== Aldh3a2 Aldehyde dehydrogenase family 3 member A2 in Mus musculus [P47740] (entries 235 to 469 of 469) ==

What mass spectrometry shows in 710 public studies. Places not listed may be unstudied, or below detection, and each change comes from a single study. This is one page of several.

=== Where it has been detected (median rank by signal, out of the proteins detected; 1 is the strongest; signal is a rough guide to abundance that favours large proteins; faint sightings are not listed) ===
- CD4+ T cells  no. 2600 of 7100 (6 studies, 1800 to 3300)
- embryo  no. 2300 of 5400 (2 studies, 1100 to 3500)
- AML cells  no. 2400 of 5600 (1 study)
- Th17 cells  no. 2500 of 6000 (1 study)
- soleus muscle  no. 2200 of 4900 (4 studies, 2000 to 2600)
- MII oocytes  no. 2300 of 5200 (3 studies, 950 to 2400)
- lymph node T cells  no. 2700 of 7000 (1 study)
- embryonic cerebral cortex  no. 2500 of 6200 (2 studies, 2500 to 2600)
- MPC3 cells  no. 1600 of 2500 (1 study)
- midbrain  no. 2300 of 5100 (1 study)
- mIMCD-3 cells  no. 2300 of 5100 (2 studies, 1100 to 3600)
- cortical neurons (Mus musculus with West Nile virus)  no. 2300 of 4800 (1 study)
- late 1-cell embryo  no. 2400 of 5200 (2 studies, 2200 to 2600)
- lung adenocarcinoma cells  no. 2500 of 5500 (1 study)
- late 2-cell embryo  no. 2400 of 5200 (2 studies, 2400 to 2500)
- neural stem cells  no. 2700 of 6500 (2 studies, 1500 to 3900)
- embryo head  no. 2900 of 7400 (1 study)
- skeletal muscle  no. 2100 of 3800 (7 studies, 1400 to 3100)
- femur  no. 2700 of 6200 (1 study)
- inhibitory forebrain neurons  no. 2100 of 3800 (1 study)
- cancer-associated fibroblasts  no. 2600 of 5500 (1 study)
- B16-F10 cells  no. 3000 of 7400 (1 study)
- cortico-hippocampal neurons  no. 2200 of 3800 (1 study)
- leukemia stem cells  no. 2700 of 6100 (2 studies, 1700 to 3700)
- embryonic stem cells  no. 2600 of 5300 (17 studies, middle half 2300 to 3000)
- MEF cells  no. 2500 of 5100 (1 study)
- osteoclasts  no. 2100 of 3400 (1 study)
- immortalized macrophages  no. 2500 of 4900 (1 study)
- Pfa1 cells  no. 2300 of 4100 (1 study)
- gastruloids  no. 2600 of 5000 (1 study)
- forepaw  no. 2100 of 3500 (1 study)
- immortalized bone marrow-derived macrophages  no. 2800 of 5700 (2 studies, 1800 to 3800)
- kidney medullary cells  no. 2400 of 4200 (1 study)
- quadriceps muscle  no. 2400 of 4200 (2 studies, 1800 to 3000)
- MH22a cells  no. 2900 of 6300 (1 study)
- hematopoietic progenitor cells  no. 3000 of 6600 (1 study)
- 8-cell embryo  no. 2300 of 3900 (2 studies, 1400 to 3300)
- pluripotent stem cells  no. 3200 of 7000 (1 study)
- dentate gyrus granule cell layer  no. 2400 of 3700 (1 study)
- Ba/F3 cells  no. 2900 of 5300 (2 studies, 2600 to 3200)
- gastrocnemius muscle  no. 2800 of 4700 (2 studies, 2500 to 3100)
- E0771 cells  no. 3200 of 6000 (1 study)
- cytotoxic T cells  no. 3300 of 6600 (5 studies, 3000 to 3700)
- olfactory bulb  no. 2800 of 4800 (2 studies, 1900 to 3800)
- iKras PDAC cells  no. 3000 of 5100 (1 study)
- blood progenitor cells  no. 3800 of 8300 (1 study)
- NCU10K cells  no. 2500 of 3600 (1 study)
- mammary xenograft tumor (Homo sapiens with Mus musculus)  no. 3800 of 8100 (1 study)
- preMegE bone marrow progenitors  no. 2800 of 4200 (1 study)
- frontal cortex  no. 3200 of 5400 (2 studies, 1900 to 4400)
- Th2 cells  no. 3700 of 7200 (2 studies, 3200 to 4200)
- IMG microglial cells  no. 4000 of 7700 (2 studies, 3800 to 4200)
- anterior presomitic mesoderm  no. 4000 of 7500 (1 study)
- bloodstream-form parasites (Trypanosoma brucei brucei with Mus musculus)  no. 3400 of 5300 (1 study)
- pancreatic epithelial cells  no. 3400 of 5400 (1 study)
- hippocampal graft (Homo sapiens with Mus musculus)  no. 4500 of 7600 (1 study)
- head  no. 3900 of 5800 (1 study)
- posterior presomitic mesoderm  no. 4500 of 7400 (1 study)
- somites  no. 4600 of 7500 (1 study)
- ML-1 cells  no. 4600 of 7100 (1 study)

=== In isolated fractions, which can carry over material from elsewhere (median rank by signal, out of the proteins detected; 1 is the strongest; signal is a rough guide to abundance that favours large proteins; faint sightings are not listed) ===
- liver, cytoplasm  no. 140 of 6600 (1 study)
- lung, extracellular vesicles  no. 96 of 2600 (1 study)
- liver, membranes  no. 130 of 3500 (1 study)
- intestine, integral membranes  no. 100 of 1900 (1 study)
- primary hepatocytes, insoluble fraction  no. 120 of 2200 (1 study)
- kidney, integral membranes  no. 110 of 1700 (1 study)
- liver, nuclear extract  no. 250 of 6500 (1 study)
- lung, integral membranes  no. 170 of 2200 (1 study)
- liver, mitochondria  no. 160 of 1500 (8 studies, middle half 140 to 190)
- urinary bladder, integral membranes  no. 180 of 1800 (1 study)
- spleen, integral membranes  no. 220 of 2200 (1 study)
- intestinal organoids, mitochondria  no. 250 of 2700 (1 study)
- liver, post-nuclear supernatant  no. 380 of 3800 (1 study)
- placenta, extracellular vesicles  no. 230 of 1200 (1 study)
- kidney, mitochondria  no. 230 of 1100 (2 studies, 150 to 310)
- bone marrow, membranes  no. 670 of 8500 (1 study)
- brain microvessels, microvascular fragments  no. 760 of 9100 (1 study)
- adipocytes, extracellular vesicles  no. 340 of 1800 (1 study)
- forebrain, integral membranes  no. 380 of 1900 (1 study)
- brain, membranes  no. 570 of 3900 (3 studies, 490 to 1100)
- hippocampus, autophagic vesicles  no. 420 of 1800 (1 study)
- splenic dendritic cells, intracellular compartment  no. 400 of 1500 (1 study)
- kidney, nuclear extract  no. 910 of 7200 (1 study)
- liver, nucleus  no. 570 of 2800 (1 study)
- liver, pericentric heterochromatin  no. 530 of 2100 (1 study)
- cerebellum, synaptic membranes  no. 630 of 3000 (1 study)
- brain and spinal cord, myelin  no. 770 of 4400 (1 study)
- retina, membranes  no. 760 of 4200 (1 study)
- striatum, synaptic membranes  no. 640 of 3000 (1 study)
- lung, nuclear extract  no. 1000 of 7400 (1 study)
- heart, membranes  no. 860 of 4900 (1 study)
- C2C12 cells, cytoplasm  no. 1100 of 6900 (1 study)
- brain, extracellular vesicles  no. 810 of 3700 (1 study)
- bone marrow-derived macrophages, phagosomes  no. 630 of 2100 (1 study)
- prefrontal cortex, synaptic membranes  no. 760 of 3100 (1 study)
- hippocampus, synaptic membranes  no. 740 of 2900 (1 study)
- iKras PDAC cells, OOPS organic phase  no. 760 of 2800 (1 study)
- brain, synaptic vesicles  no. 810 of 3100 (1 study)
- hippocampus, synaptosomes  no. 1200 of 5600 (2 studies, 760 to 1700)
- small intestinal epithelial cells, membranes  no. 1300 of 6400 (1 study)
- inferior colliculus, synaptosome-enriched P2 fraction  no. 1200 of 4700 (1 study)
- striatum, synaptosomes  no. 1600 of 7800 (1 study)
- heart left ventricle, soluble fraction  no. 1100 of 3800 (1 study)
- brown adipose tissue, mitochondria  no. 1300 of 4300 (1 study)
- gonadal white adipocytes, culture medium  no. 1600 of 6900 (1 study)
- cerebral cortex, synaptoneurosomes  no. 2000 of 8600 (1 study)
- cerebral cortex, synaptosomes  no. 2000 of 8100 (1 study)
- cortical neuron soma, soma  no. 1700 of 5800 (1 study)

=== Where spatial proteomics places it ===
- endoplasmic reticulum and golgi apparatus  E14TG2a cells
- endoplasmic reticulum  cortical neurons

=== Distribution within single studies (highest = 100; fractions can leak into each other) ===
- liver mitochondria 100, kidney mitochondria 62, brown adipose tissue mitochondria 4, heart mitochondria 2
- liver 100, kidney 48, brain 15
- kidney 100, lung 44, spleen 10, thymus 5
- MII oocytes 100, late 2-cell embryo 97, 4-cell embryo 95, late 1-cell embryo 93, down to blastocyst 37
- tendon 100, muscle-tendon junction 53, skeletal muscle 38
- microglia 100, cultured microglia 88, BV-2 cells 17
- liver 100, kidney 63, brain 31
- liver 100, kidney 81, stomach 65, lung 63, down to heart 15
- dorsal root ganglion 100, sciatic nerve 99, dorsal spinal cord 80, paw skin 50
- fractions of neural stem cells: nucleus 100, whole 88, cytosol 48
- fractions of 4T1 cells: motile vesicles 100, 2800 g pellet 98, blebbisomes 49, large extracellular vesicles 41, down to small extracellular vesicles 6

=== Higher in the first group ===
- MYCi361 vs untreated, both activated [primary B cells from mouse lymph nodes]: 1.7× (n=3)
- quizartinib (24 h) vs untreated [mouse Ba/F3 cells expressing FLT3-ITD with the insertion in the juxtamembrane domain]: 1.6× (n=4)
- voluntary wheel running vs sedentary, female mice at ZT4 [biceps femoris muscle of young mice]: 1.6× (n=3)
- 4 weeks vs 1 week of age [brain of C57BL/6J mice]: 1.6× (n=9)
- Ctu1 knockout vs control, both DMSO [mouse EPP2 pancreatic cancer cells with doxycycline-induced Cas9]: 1.5× (n=5)
- Elp3 knockout vs control, both DMSO [mouse EPP2 pancreatic cancer cells with doxycycline-induced Cas9]: 1.8× (n=5)
- Ctu1 knockout vs control, both with 50 nM rapamycin [mouse EPP2 pancreatic cancer cells with doxycycline-induced Cas9]: 2.4× (n=5)
- Elp3 knockout vs control, both with 50 nM rapamycin [mouse EPP2 pancreatic cancer cells with doxycycline-induced Cas9]: 2.7× (n=5); this study has 2 more such comparisons
- Rbm20-R636Q homozygous (DCM) vs wild type, both given PBS [hearts of mice]: 1.4× (n=4)
- Rbm20 R636Q knock-in vs wild type [NP-40 soluble fraction of left ventricles of 14-17 week old mice]: 1.4× (n=6)
- day 4 neutrophils vs day 0 progenitors, control cells [neutrophils differentiated from mouse Hoxb8 cells for 4 days vs mouse Hoxb8 cell-derived progenitors, before differentiation]: 7.2× (n=3)
- differentiated enterocyte-like state (Wnt inhibition with IWP-2) vs crypt-like state (Wnt stimulation with CHIR99021) [mini-gut organoids grown from mouse Lgr5+ intestinal stem cells in Matrigel]: 4.5× (n=3)
- differentiated (Wnt inhibition, IWP-2) vs crypt-like (Wnt stimulation, CHIR99021) [mini-gut organoids grown in Matrigel from mouse Lgr5+ intestinal stem cells]: 4.5× (n=3)
- 4 weeks vs 1 week of age [kidney of C57BL/6J mice]: 2.2× (n=10)
- Slc33a1 knockout with empty vector vs Slc33a1 cDNA add-back [Slc33a1 knockout KPK mouse lung cancer cells]: 1.4× (n=3)
- IMT vs vehicle, both on a chow diet [liver tissue of adult male C57BL/6N mice on a chow diet]: 1.6× (n=3)
- IMT vs vehicle, both on a high-fat diet [liver tissue of adult male C57BL/6N mice on a high-fat diet]: 1.8× (n=3)
- high-fat diet vs chow diet, both vehicle-treated [liver tissue of adult male C57BL/6N mice on a high-fat diet vs liver tissue of adult male C57BL/6N mice on a chow diet]: 1.9× (n=3)
- IMT vs vehicle, both on a chow diet [ultrapure mitochondria isolated from liver of adult male C57BL/6N mice on a chow diet]: 1.8× (n=3); this study has 2 more such comparisons
- high-fat diet steatosis vs control diet [extracellular vesicles secreted from mouse liver]: 3.4× (n=10)
- high-fat diet alternating with ketogenic diet vs high-fat diet alone [liver of adult male C57BL/6J mice]: 2.1× (n=2)
- hepatocyte GR knockout vs GFP control, unfed at zeitgeber time 12 [liver of adult Nr3c1 fl/fl mice]: 2× (n=6)
- advanced NASH (fibrotic) vs normal [liver of mice]: 1.5× (n=8)
- Western diet with sugar water vs low-fat control diet [liver of adult male B6129SF1/J mice]: 2.7× (n=10)
- lanifibranor (30 mg/kg, 21 days) vs vehicle [liver of female Lal-/- (lysosomal acid lipase-deficient) mice]: 3.3× (n=4)
- HCC recurrence vs no recurrence [distant normal liver tissue of mice with hepatocellular carcinoma]: 1.5× (n=7)
- fast food-mimicking diet vs low-fat diet, both at 22 °C for 16 weeks [liver of adult male mice]: 1.8× (n=6)
- high-fat diet vs low-fat diet [liver of mice]: 1.9× (n=5)
- high-fat diet vs normal chow diet [liver of mice]: 1.8× (n=8)
- alectinib vs DMSO [mouse lung tumor-derived cells expressing Eml4-Alk variant 1]: 2.4× (n=4)
- brigatinib vs DMSO [mouse lung tumor-derived cells expressing Eml4-Alk variant 3]: quantified only in V3 brigatinib (n=4)
- IgE and IL-33 vs untreated [cultured primary mouse mast cells]: 1.6× (n=4)
- day 21 vs day 7 of osteogenic differentiation [matrix vesicles isolated from extracellular matrix of MC3T3-E1 mouse osteoblast cultures]: 1.8× (n=3)
- tirapazamine-resistant subline (kept in 5 µM tirapazamine) vs parental line [mouse MH22a hepatoma cells]: 1.8× (n=3)
- postnatal day 15 vs day 10 [oocytes isolated from mouse ovaries]: 3.3× (n=6)
- beta-cell Atg7 knockout vs littermate control [islets of Langerhans from young adult mice]: 1.5× (n=3)
- 24 h 2D culture of primary hepatocytes vs whole liver [primary hepatocytes isolated from liver of adult male C57BL/6NTac mice and 2D-cultured vs liver of adult male C57BL/6NTac mice]: 1.9× (n=8)
- p300/CBP double knockout (day 5) vs wild type [tibialis anterior skeletal muscle of adult mice]: 1.3× (n=3)
- homozygous R349P desmin knock-in vs wild type, type I fibers [laser-microdissected type I fibers of soleus and tibialis anterior muscle from mice]: 2.4× (n=3)
- homozygous R349P desmin knock-in vs wild type, type IIa fibers [laser-microdissected type IIa fibers of soleus and tibialis anterior muscle from mice]: 5.7× (n=3)
- 4 weeks vs 1 week of age [spleen of C57BL/6J mice]: 2× (n=10)
- hypoxia vs normoxia, wild type [murine T cells]: 1.5× (n=4)
- Mov10l1 conditional knockout vs littermate control [testes of adult mice]: 1.6× (n=5)
- NHWD870 (4 mg/kg, 3 weeks) vs untreated [testis of six-week-old male C57 mice]: 1.7× (n=3)

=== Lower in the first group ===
- 8-cell embryo vs 4-cell embryo [mouse oocytes and preimplantation embryos]: 1.6× (n=3)
- LPS + IL-4 stimulation vs naive [primary B cells from mouse lymph nodes, activated in culture]: 2.3× (n=3)
- activated vs naive [primary B cells from mouse lymph nodes]: 2.9× (n=3)
- LPS and IL-4 (24 h) vs naive [CD19+ B cells sorted from lymph nodes of adult C57BL/6 mice]: 1.9× (n=3)
- anti-CD40 (40 h) vs naive [B cells purified from lymph nodes of adult C57BL/6 mice]: 1.9× (n=3)
- anti-CD40 + IL-4 (40 h) vs naive [B cells purified from lymph nodes of adult C57BL/6 mice]: 4.1× (n=3)
- anti-IgM (40 h) vs naive [B cells purified from lymph nodes of adult C57BL/6 mice]: 3.3× (n=3)
- anti-IgM + anti-CD40 (40 h) vs naive [B cells purified from lymph nodes of adult C57BL/6 mice]: 4.5× (n=3); this study has 2 more such comparisons
- FOXK1 overexpression vs empty vector, both activated with CD3/CD28 for 48 h [primary CD4+ T cells from mice transduced with a Foxk1 vector vs primary CD4+ T cells from mice transduced with an empty vector]: 1.5× (n=4)
- CD3/CD28 stimulation for 48 h vs not stimulated, Foxk1 knockout [CD8+ T cells from wild-type mice]: 3.1× (n=4)
- wild-type C. rodentium-attached cells (6 dpi) vs uninfected [EpCAM+ colonic epithelial cells sorted from distal colon of C57BL/6 mice]: 1.4× (n=3)
- CRM12 C. rodentium-attached cells (6 dpi) vs uninfected [EpCAM+ colonic epithelial cells sorted from distal colon of C57BL/6 mice]: 1.3× (n=3)
- 48 h of epiblast-like cell induction vs untreated [mouse embryonic stem cells (E14TG2a) differentiated towards epiblast-like cells]: 1.8× (n=4)
- 72 h of epiblast-like cell induction vs untreated [mouse embryonic stem cells (E14TG2a) differentiated towards epiblast-like cells]: 2.5× (n=4)
- serum/LIF steady state vs 2iL ground state [mouse E14Tg2a embryonic stem cells]: 1.7× (n=3)
- epiblast-like cells (48 h differentiation) vs naive embryonic stem cells, both wild type [epiblast-like cells differentiated for 48 h from mouse J1 embryonic stem cells vs naive mouse J1 embryonic stem cells cultured in 2i/LIF]: 1.8× (n=3)
- 72 h vs 0 h [mouse embryonic stem cell-derived gastruloids]: 1.6× (n=3)
- unilateral ureteral obstruction vs sham operation [kidney of adult mice]: 5.8× (n=5)
- DEN-induced tumor vs saline-treated liver [mitochondria isolated from liver of adult C3H/HeJ mice]: 2.2× (n=8)
- Apc/Smad4 intestinal cancer cachexia vs wild-type littermates, females [liver of C57BL/6N-background mice]: 2.8× (n=2)
- Apc/Smad4 intestinal cancer cachexia vs wild-type littermates, males [liver of C57BL/6N-background mice]: 2.9× (n=2)
- SEKI melanoma xenograft cachexia vs tumour-free controls, females [liver of BALB/c nude mice]: 3× (n=2)
- SEKI melanoma xenograft cachexia vs tumour-free controls, males [liver of BALB/c nude mice]: 2.4× (n=2)
- CCl4 vs olive oil control [liver of male C57BL/6 mice]: 1.9× (n=3)
- NRF1 knockout vs control [liver of adult C57BL/6 mice]: 1.6× (n=12)
- HPRT1 DsiRNA lipid nanoparticles vs no lipid nanoparticles, wild type [liver of mice]: 1.7× (n=3)
- hepatocyte Tsc1 knockout with RagA GTP vs wild type [livers of adult female mice after 24 h fasting]: 1.5× (n=4)
- arachidonic acid-rich ARASCO oil diet vs standard HFFC diet, in Faah S268D knock-in mice [liver of adult mice fed a high-fat, high-fructose, high-cholesterol (HFFC) diet]: 1.6× (n=7)
- C26 tumour-bearing cachexia vs PBS control, both vehicle-treated [liver of adult male CD2F1 mice]: 2.4× (n=4)
- long-acting glucagon analogue vs vehicle, chow diet [liver of mice]: 2.3× (n=4)
- bleomycin vs saline, in Vcan heterozygous mice [lung tissue of mice]: 1.6× (n=3)
- 4F mini-oocytes (day 21) vs in vivo fully grown oocytes [oocyte-like cells (mini-oocytes) induced in culture from mouse embryonic stem cells vs fully grown oocytes collected from ovaries of mice]: 2.9× (n=3)
- 24 h activation with anti-CD3/CD28 vs resting, young mice [naive CD4+ T cells purified from spleens of mice]: 1.6× (n=3)
- valinomycin vs vehicle [mouse NIH-3T3 fibroblasts]: 1.8× (n=3)
- valinomycin with oleic acid vs valinomycin alone [mouse NIH-3T3 fibroblasts]: quantified only in Valinomycin (n=3)
- smooth muscle-specific LRP1 knockout vs wild type [superior mesenteric artery of 14-week-old mice]: 2.1× (n=4)

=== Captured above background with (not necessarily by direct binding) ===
- ATG7(1) pull-down vs empty vector pull-down [anti-FLAG pull-downs from Atg7 knockout mouse embryonic fibroblasts]: 2.3× (n=3)
- ATG7(2) pull-down vs empty vector pull-down [anti-FLAG pull-downs from Atg7 knockout mouse embryonic fibroblasts]: 2.4× (n=3)
- probe 3ha-labelled enrichment vs no-probe control [streptavidin enrichments from pieces of mouse liver incubated with clickable probes]: 2.5× (n=6)
- 5' cap ssRNA vs 5' hydroxyl ssRNA [nucleic acid affinity pull-downs from lysates of mouse RAW 264.7 macrophages]: quantified only in ssRNA-CAP (n=4)
- 5' cap1 ssRNA vs 5' hydroxyl ssRNA [nucleic acid affinity pull-downs from lysates of mouse RAW 264.7 macrophages]: quantified only in ssRNA-CAP1 (n=4)
- B2 SINE 5' fragment RNA pull-down vs biotin-only pull-down [sciatic nerve axoplasm of mice, pulled down with biotinylated RNA]: 4.7× (n=3)
- B2 SINE 3' fragment RNA pull-down vs biotin-only pull-down [sciatic nerve axoplasm of mice, pulled down with biotinylated RNA]: 4× (n=3)

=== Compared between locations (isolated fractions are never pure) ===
- MoVes vs small EVs [extracellular vesicles from mouse 4T1 breast cancer cells]: 19× higher (n=3)
- MoVes vs large EVs [extracellular vesicles from mouse 4T1 breast cancer cells]: 2.1× higher (n=3)
- brain capillary fraction vs whole brain lysate [Mus musculus]: 2.8× higher (n=4)
- isolated brain endothelial cells vs full brain tissue [Mus musculus]: 2.4× higher (n=4)
- secretory progenitors and deep crypt secretory cells vs stem cells [Mus musculus]: 2× higher (n=3)
- tuft cells vs secretory progenitors and deep crypt secretory cells [Mus musculus]: 2.6× higher (n=3)
- dentate gyrus granule cells vs CA pyramidal cells [Mus musculus]: 1.7× lower (n=2)
- heart vs brown adipose tissue [Mus musculus mitochondria]: 1.9× lower (n=5)
- kidney vs liver [Mus musculus mitochondria]: 1.5× lower (n=5)
- kidney vs brain [Mus musculus]: 3.2× higher (n=2)
- kidney vs brain [Mus musculus]: 2× higher (n=2)
- kidney vs liver, ZT4 [Mus musculus nuclear extract]: 4.5× lower (n=3)
- kidney vs liver, ZT7 [Mus musculus nuclear extract]: 2× lower (n=3)
- kidney vs liver, ZT10 [Mus musculus nuclear extract]: 3.7× lower (n=3)
- abscess vs cortex, 4 days post infection [Mus musculus]: 2.4× lower (n=3)
- liver vs heart [Mus musculus mitochondria]: 46× higher (n=5)
- lobule layer 8 vs lobule layer 1 [hepatocytes sorted by CD73 and E-cadherin from mouse liver]: 180× lower (n=5)
- liver vs brain [Mus musculus]: 6.7× higher (n=2)
- liver vs brain [Mus musculus]: 3.2× higher (n=2)
- lung vs kidney [Mus musculus]: 2.6× lower (n=3)
- lung vs liver [Mus musculus membranes]: 4.4× lower (n=3)
- lung vs liver, ZT7 [Mus musculus nuclear extract]: 3.5× lower (n=3)
- lung vs liver, ZT10 [Mus musculus nuclear extract]: 4.2× lower (n=3)
- nucleus vs cytosol [mouse neural stem cells]: 2× higher (n=4)
- epithelial cell-enriched fraction vs whole jejunum tissue [Mus musculus]: 1.6× higher (n=9)
- tendon vs central muscle [soleus muscle of mice, dissected into parts]: 2.4× higher (n=4)
- thymus vs spleen [Mus musculus]: 2.4× lower (n=3)